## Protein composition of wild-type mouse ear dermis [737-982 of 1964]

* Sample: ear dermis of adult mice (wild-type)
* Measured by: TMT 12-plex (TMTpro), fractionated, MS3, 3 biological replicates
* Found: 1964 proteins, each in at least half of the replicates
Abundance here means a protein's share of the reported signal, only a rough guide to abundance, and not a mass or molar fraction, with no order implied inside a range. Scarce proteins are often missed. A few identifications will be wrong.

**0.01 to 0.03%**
gene	protein id	name
Acads	Q07417	Short-chain specific acyl-CoA dehydrogenase, mitochondrial
Acsf2	Q8VCW8	Medium-chain acyl-CoA ligase ACSF2, mitochondrial
Acss2	Q9QXG4	Acetyl-coenzyme A synthetase, cytoplasmic
Actr1a	P61164	Alpha-centractin
Add1	Q9QYC0	Alpha-adducin
Agk	Q9ESW4	Acylglycerol kinase, mitochondrial
Ak3	Q9WTP7	GTP:AMP phosphotransferase AK3, mitochondrial
Akr1b10	G5E895	aldose reductase
Alcam	Q61490	CD166 antigen
Aldh3a2	P47740	Aldehyde dehydrogenase family 3 member A2
Ano6	Q6P9J9	Anoctamin-6
Anxa7	Q07076	Annexin A7
Ap1g1	P22892	AP-1 complex subunit gamma-1
Ap2s1	P62743	AP-2 complex subunit sigma
Apoe	P08226	Apolipoprotein E
Aqp1	Q02013	Aquaporin-1
Arih1	Q9Z1K5	E3 ubiquitin-protein ligase ARIH1
Arl8a	Q8VEH3	ADP-ribosylation factor-like protein 8A
Asl	Q91YI0	Argininosuccinate lyase
Asph	Q8BSY0	Aspartyl/asparaginyl beta-hydroxylase
Asrgl1	Q8C0M9	Isoaspartyl peptidase/L-asparaginase
Ass1	P16460	Argininosuccinate synthase
Atp2b1	G5E829	Plasma membrane calcium-transporting ATPase 1
Atp2b4	Q6Q477	Plasma membrane calcium-transporting ATPase 4
Atp5me	Q06185	ATP synthase F(0) complex subunit e, mitochondrial
Atp6v1d	P57746	V-type proton ATPase subunit D
Bbox1	Q924Y0	Gamma-butyrobetaine dioxygenase
Bcam	Q9R069	Basal cell adhesion molecule
Ca5b	Q9QZA0	Carbonic anhydrase 5B, mitochondrial
Ccn2	P29268	CCN family member 2
Cd34	Q64314	Hematopoietic progenitor cell antigen CD34
Cdc37	Q61081	Hsp90 co-chaperone Cdc37
Cdh13	Q9WTR5	Cadherin-13
Chmp4b	Q9D8B3	Charged multivesicular body protein 4b
Ckap4	Q8BMK4	Cytoskeleton-associated protein 4
Ckb	Q04447	Creatine kinase B-type
Clca3a1	Q9QX15	Calcium-activated chloride channel regulator 3A-1
Clec10a	P49300	C-type lectin domain family 10 member A
Clic1	Q9Z1Q5	Chloride intracellular channel protein 1
Cltb	Q6IRU5	Clathrin light chain B
Cnpy2	Q9QXT0	Protein canopy homolog 2
Col6a6	Q8C6K9	Collagen alpha-6(VI) chain
Col8a1	Q00780	Collagen alpha-1(VIII) chain
Coro1c	Q9WUM4	Coronin-1C
Cox5a	P12787	Cytochrome c oxidase subunit 5A, mitochondrial
Cpne2	P59108	Copine-2
Cpne8/Cpne5	Q9DC53	Copine-8
Cpq	Q9WVJ3	Carboxypeptidase Q
Cpt1b	Q924X2	Carnitine O-palmitoyltransferase 1, muscle isoform
Csnk1a1	Q8BK63	Casein kinase I isoform alpha
Ctnna1	P26231	Catenin alpha-1
Ctsb	P10605	Cathepsin B
Ctss	O70370	Cathepsin S
Cyc1	Q9D0M3	Cytochrome c1, heme protein, mitochondrial
Cyp51a1	Q8K0C4	Lanosterol 14-alpha demethylase
Dab2	P98078	Disabled homolog 2
Dag1	Q62165	Dystroglycan 1
Ddah1	Q9CWS0	N(G),N(G)-dimethylarginine dimethylaminohydrolase 1
Ddx21	Q9JIK5	Nucleolar RNA helicase 2
Ddx5	Q61656	Probable ATP-dependent RNA helicase DDX5
Ddx6	P54823	Probable ATP-dependent RNA helicase DDX6
Decr1	Q9CQ62	2,4-dienoyl-CoA reductase [(3E)-enoyl-CoA-producing], mitochondrial
Dlst	Q9D2G2	Dihydrolipoyllysine-residue succinyltransferase component of 2-oxoglutarate dehydrogenase complex, mitochondrial
Dnah10	D3YYQ8	Dynein, axonemal, heavy chain 10
Dpp4	P28843	Dipeptidyl peptidase 4
Eef1b	O70251	Elongation factor 1-beta
Efhd2	Q9D8Y0	EF-hand domain-containing protein D2
Eif3c	Q8R1B4	Eukaryotic translation initiation factor 3 subunit C
Eif3e	P60229	Eukaryotic translation initiation factor 3 subunit E
Elob	P62869	Elongin-B
Emc1	Q8C7X2	ER membrane protein complex subunit 1
Emilin1	Q99K41	EMILIN-1
Eppk1	Q8R0W0	Epiplakin
Eprs1	Q8CGC7	Bifunctional glutamate/proline--tRNA ligase
Ergic1	Q9DC16	Endoplasmic reticulum-Golgi intermediate compartment protein 1
Esd	Q9R0P3	S-formylglutathione hydrolase
F5	O88783	Coagulation factor V
Fabp3	P11404	Fatty acid-binding protein, heart
Farsa	Q8C0C7	Phenylalanine--tRNA ligase alpha subunit
Fermt3	Q8K1B8	Fermitin family homolog 3
Fga	E9PV24	Fibrinogen alpha chain
Gcn1	E9PVA8	Stalled ribosome sensor GCN1
Glrx3	Q9CQM9	Glutaredoxin-3
Glul	P15105	Glutamine synthetase
Gmfb	Q9CQI3	Glia maturation factor beta
Gmps	Q3THK7	GMP synthase [glutamine-hydrolyzing]
Gng5	Q80SZ7	Guanine nucleotide-binding protein G(I)/G(S)/G(O) subunit gamma-5
Grn	P28798	Progranulin
Gsto1	O09131	Glutathione S-transferase omega-1
H2-Ab1	P01921	H-2 class II histocompatibility antigen, A-D beta chain
Hbb-b1	P02088	Hemoglobin subunit beta-1
Hibadh	Q99L13	3-hydroxyisobutyrate dehydrogenase, mitochondrial
Hnrnph1	O35737	Heterogeneous nuclear ribonucleoprotein H
Hnrnpm	Q9D0E1	Heterogeneous nuclear ribonucleoprotein M
Hnrnpul1	Q8VDM6	Heterogeneous nuclear ribonucleoprotein U-like protein 1
Hnrnpul2	Q00PI9	Heterogeneous nuclear ribonucleoprotein U-like protein 2
Hsd17b10	O08756	3-hydroxyacyl-CoA dehydrogenase type-2
Hyou1	Q9JKR6	Hypoxia up-regulated protein 1
Iars2	Q8BIJ6	Isoleucine--tRNA ligase, mitochondrial
Icam1	P13597	Intercellular adhesion molecule 1
Ighv1-31	P01756	Ig heavy chain V region MOPC 104E
Ilf3	Q9Z1X4	Interleukin enhancer-binding factor 3
Impdh2	P24547	Inosine-5'-monophosphate dehydrogenase 2
Iqgap2	Q3UQ44	Ras GTPase-activating-like protein IQGAP2
Itga5	P11688	Integrin alpha-5
Itgb5	O70309	Integrin beta-5
Itih1	Q61702	Inter-alpha-trypsin inhibitor heavy chain H1
Iws1	Q8C1D8	Protein IWS1 homolog
Kif5b/Kif5c	Q61768	Kinesin-1 heavy chain
Klk7	Q91VE3	Kallikrein-7
Lars1	Q8BMJ2	Leucine--tRNA ligase, cytoplasmic
Lmnb1	P14733	Lamin-B1
Lox	P28301	Protein-lysine 6-oxidase
Lrpap1	P55302	Alpha-2-macroglobulin receptor-associated protein
Ltbp4	Q8K4G1	Latent-transforming growth factor beta-binding protein 4
Ly6d	P35459	Lymphocyte antigen 6D
Lypla1	P97823	Acyl-protein thioesterase 1
Mapk3	Q63844	Mitogen-activated protein kinase 3
Mapre1	Q61166	Microtubule-associated protein RP/EB family member 1
Mat2a	Q3THS6	S-adenosylmethionine synthase isoform type-2
Mme	Q61391	Neprilysin
Mob1a/Mob1b	Q921Y0	MOB kinase activator 1A
Mpc1	P63030	Mitochondrial pyruvate carrier 1
Mtap	Q9CQ65	S-methyl-5'-thioadenosine phosphorylase
Mtch1	Q791T5	Mitochondrial carrier homolog 1
Mthfd1	Q922D8	C-1-tetrahydrofolate synthase, cytoplasmic
Mthfd1l	Q3V3R1	Monofunctional C1-tetrahydrofolate synthase, mitochondrial
Myh14	Q6URW6	Myosin-14
Myo1d	Q5SYD0	Unconventional myosin-Id
Myom2	Q14BI5	Myomesin 2
Naca	P70670	Nascent polypeptide-associated complex subunit alpha, muscle-specific form
Ncam1	P13595	Neural cell adhesion molecule 1
Ndufa6	Q9CQZ5	NADH dehydrogenase [ubiquinone] 1 alpha subcomplex subunit 6
Ndufb10	Q9DCS9	NADH dehydrogenase [ubiquinone] 1 beta subcomplex subunit 10
Ndufs3	Q9DCT2	NADH dehydrogenase [ubiquinone] iron-sulfur protein 3, mitochondrial
Ndufs4	Q9CXZ1	NADH dehydrogenase [ubiquinone] iron-sulfur protein 4, mitochondrial
Nipsnap2	O55126	Protein NipSnap homolog 2
Nop58	Q6DFW4	Nucleolar protein 58
Nsfl1c	Q9CZ44	NSFL1 cofactor p47
Ola1	Q9CZ30	Obg-like ATPase 1
Opa1	P58281	Dynamin-like GTPase OPA1, mitochondrial
Pdlim5	Q8CI51	PDZ and LIM domain protein 5
Pdpr	Q7TSQ8	Pyruvate dehydrogenase phosphatase regulatory subunit, mitochondrial
Pgrmc1	O55022	Membrane-associated progesterone receptor component 1
Phgdh	Q61753	D-3-phosphoglycerate dehydrogenase
Picalm	Q7M6Y3	Phosphatidylinositol-binding clathrin assembly protein
Pitrm1	Q8K411	Presequence protease, mitochondrial
Plxnb2	B2RXS4	Plexin-B2
Pmm2	Q9Z2M7	Phosphomannomutase 2
Pnp	P23492	Purine nucleoside phosphorylase
Ppl	Q9R269	Periplakin
Ppp2r1a	Q76MZ3	Serine/threonine-protein phosphatase 2A 65 kDa regulatory subunit A alpha isoform
Prkcsh	O08795	Glucosidase 2 subunit beta
Prmt1	Q9JIF0	Protein arginine N-methyltransferase 1
Prpf8	Q99PV0	Pre-mRNA-processing-splicing factor 8
Prx	O55103	Periaxin
Psat1	Q99K85	Phosphoserine aminotransferase
Psma5	Q9Z2U1	Proteasome subunit alpha type-5
Psmb2	Q9R1P3	Proteasome subunit beta type-2
Psmb6	Q60692	Proteasome subunit beta type-6
Psmb7	P70195	Proteasome subunit beta type-7
Psmb9	P28076	Proteasome subunit beta type-9
Psmc1	P62192	26S proteasome regulatory subunit 4
Psmd12	Q9D8W5	26S proteasome non-ATPase regulatory subunit 12
Psmd13	Q9WVJ2	26S proteasome non-ATPase regulatory subunit 13
Psmd8	Q9CX56	26S proteasome non-ATPase regulatory subunit 8
Ptprc	P06800	Receptor-type tyrosine-protein phosphatase C
Pura	P42669	Transcriptional activator protein Pur-alpha
Pvalb	P32848	Parvalbumin alpha
Pygl	Q9ET01	Glycogen phosphorylase, liver form
Pygm	Q9WUB3	Glycogen phosphorylase, muscle form
Rab18	P35293	Ras-related protein Rab-18
Raly	Q64012	RNA-binding protein Raly
Rangap1	P46061	Ran GTPase-activating protein 1
Rars1	Q9D0I9	Arginine--tRNA ligase, cytoplasmic
Rheb	Q921J2	GTP-binding protein Rheb
Rpl13	P47963	Large ribosomal subunit protein eL13
Rpl19	P84099	Large ribosomal subunit protein eL19
Rpl22	P67984	Large ribosomal subunit protein eL22
Rpl28	P41105	Large ribosomal subunit protein eL28
Rps24	P62849	Small ribosomal subunit protein eS24
Rps27l/Rps27	Q6ZWY3	Small ribosomal subunit protein eS27-like
Rps7	P62082	Small ribosomal subunit protein eS7
Rras/Rras2	P10833	Ras-related protein R-Ras
Rsu1	Q01730	Ras suppressor protein 1
Ruvbl2	Q9WTM5	RuvB-like 2
S100a13	P97352	Protein S100-A13
S100a14	Q9D2Q8	Protein S100-A14
Sacm1l	Q9EP69	Phosphatidylinositol-3-phosphatase SAC1
Sae1	Q9R1T2	SUMO-activating enzyme subunit 1
Sardh	Q99LB7	Sarcosine dehydrogenase, mitochondrial
Scarb2	O35114	Lysosome membrane protein 2
Scrn1	Q9CZC8	Secernin-1
Sec22b	O08547	Vesicle-trafficking protein SEC22b
Sec62	Q8BU14	Translocation protein SEC62
Septin5	Q9Z2Q6	Septin-5
Septin8	Q8CHH9	Septin-8
Serpina3g	Q5I2A0	Serine protease inhibitor A3G
Serpinc1	P32261	Antithrombin-III
Sh3bgrl	Q9JJU8	Adapter Sh3bgrl
Shmt2	Q9CZN7	Serine hydroxymethyltransferase, mitochondrial
Sigmar1	O55242	Sigma non-opioid intracellular receptor 1
Slc16a1	P53986	Monocarboxylate transporter 1
Slc25a11	Q9CR62	Mitochondrial 2-oxoglutarate/malate carrier protein
Slc25a3	Q8VEM8	Solute carrier family 25 member 3
Slc44a2	Q8BY89	Choline transporter-like protein 2
Slc4a1	P04919	Band 3 anion transport protein
Smc1a	Q9CU62	Structural maintenance of chromosomes protein 1A
Snd1	Q78PY7	Staphylococcal nuclease domain-containing protein 1
Snrpa	Q62189	U1 small nuclear ribonucleoprotein A
Snrpd2	P62317	Small nuclear ribonucleoprotein Sm D2
Snrpd3	P62320	Small nuclear ribonucleoprotein Sm D3
Snu13	Q9D0T1	NHP2-like protein 1
Snx5	Q9D8U8	Sorting nexin-5
Sprr1a	Q62266	Cornifin-A
Sqor	Q9R112	Sulfide:quinone oxidoreductase, mitochondrial
Srpx2	Q8R054	Sushi repeat-containing protein SRPX2
Ssbp1	Q9CYR0	Single-stranded DNA-binding protein, mitochondrial
Ssr4	Q62186	Translocon-associated protein subunit delta
St13	Q99L47	Hsc70-interacting protein
Stat3	P42227	Signal transducer and activator of transcription 3
Strap	Q9Z1Z2	Serine-threonine kinase receptor-associated protein
Sypl2	O89104	Synaptophysin-like protein 2
Tagln2	Q9WVA4	Transgelin-2
Tchh	A0A0B4J1F9	Trichohyalin
Tgm1	Q9JLF6	Protein-glutamine gamma-glutamyltransferase K
Thop1	Q8C1A5	Thimet oligopeptidase
Timp3	P39876	Metalloproteinase inhibitor 3
Tln2	Q71LX4	Talin-2
Tm9sf3	Q9ET30	Transmembrane 9 superfamily member 3
Tmed2	Q9R0Q3	Transmembrane emp24 domain-containing protein 2
Tmem65	Q4VAE3	Transmembrane protein 65
Tmx3	Q8BXZ1	Protein disulfide-isomerase TMX3
Tns1	E9Q0S6	Tensin-1
Top2b	Q64511	DNA topoisomerase 2-beta
Tpp2	Q64514	Tripeptidyl-peptidase 2
Tpr	F6ZDS4	Nucleoprotein TPR
Tspo	P50637	Translocator protein
Tufm	Q8BFR5	Elongation factor Tu, mitochondrial
Ube2v2/Ube2v1	Q9D2M8	Ubiquitin-conjugating enzyme E2 variant 2
Usp5	P56399	Ubiquitin carboxyl-terminal hydrolase 5
Usp7	Q6A4J8	Ubiquitin carboxyl-terminal hydrolase 7
Vars1	Q9Z1Q9	Valine--tRNA ligase
Vps13c	Q8BX70	Intermembrane lipid transfer protein VPS13C
Vps26a	P40336	Vacuolar protein sorting-associated protein 26A
Ywhaq	P68254	14-3-3 protein theta